Protochlorophyllide-dependent translocon component 52, chloroplastic (PTC52), Arabidopsis thaliana [Q8W496]

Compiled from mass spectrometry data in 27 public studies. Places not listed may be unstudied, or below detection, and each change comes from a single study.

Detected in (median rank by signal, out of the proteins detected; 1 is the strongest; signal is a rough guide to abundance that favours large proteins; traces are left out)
- whole plant | no. 1500 of 4600 (3 studies, 1400 to 3400)
- seed | no. 2100 of 7800 (1 study)
- seedling | no. 1700 of 4300 (9 studies, middle half 1500 to 2100)
- leaf epidermis (Arabidopsis thaliana with Fusarium graminearum) | no. 1700 of 3600 (1 study)
- leaf | no. 1600 of 2600 (3 studies, 1400 to 1700)
- shoot | no. 2200 of 4400 (5 studies, 1900 to 2900)
- rosette | no. 2100 of 3800 (3 studies, 1000 to 2200)
- root | no. 3000 of 7100 (2 studies, 1800 to 4200)
- leaf epidermis | no. 2300 of 3700 (1 study)

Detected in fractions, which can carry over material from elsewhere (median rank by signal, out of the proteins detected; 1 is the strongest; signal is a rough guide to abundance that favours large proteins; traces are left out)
- leaf, thylakoid BN-PAGE band 1 | no. 66 of 460 (1 study)
- leaf, thylakoid BN-PAGE band 2 | no. 120 of 440 (1 study)
- seed, polysomes | no. 430 of 5300 (1 study)

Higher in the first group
- seeds of Arabidopsis thaliana accession Cvi-0 vs seeds of Arabidopsis thaliana accession Col-0; Cvi-0 vs Col-0, imbibed seeds, monosomal fraction: 6.9-fold (n=3)
- seeds of Arabidopsis thaliana accession Cvi-0 vs seeds of Arabidopsis thaliana accession Col-0; Cvi-0 vs Col-0, imbibed seeds, polysomal fraction: 7-fold (n=3)
- seedlings of Arabidopsis thaliana Col-0; gun1-101 clpc1 double mutant (20 days) vs wild type (11 days): 1.9-fold (n=3)
- whole seedlings of Arabidopsis thaliana Col-0 grown 3 days in the dark; 24 h white light vs 0 h (etiolated): 2.6-fold (n=3)
- whole seedlings of Arabidopsis thaliana Col-0 grown 3 days in the dark; 48 h white light vs 0 h (etiolated): 4.2-fold (n=3)
- whole seedlings of Arabidopsis thaliana Col-0 grown 3 days in the dark; 72 h white light vs 0 h (etiolated): 3.8-fold (n=3)
- whole seedlings of Arabidopsis thaliana Col-0 grown 3 days in the dark; 96 h white light vs 0 h (etiolated): 3.9-fold (n=3)

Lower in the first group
- seeds of Arabidopsis thaliana accession Col-0; imbibed (48 h) vs freshly harvested seeds, polysomal fraction: 7-fold (n=3)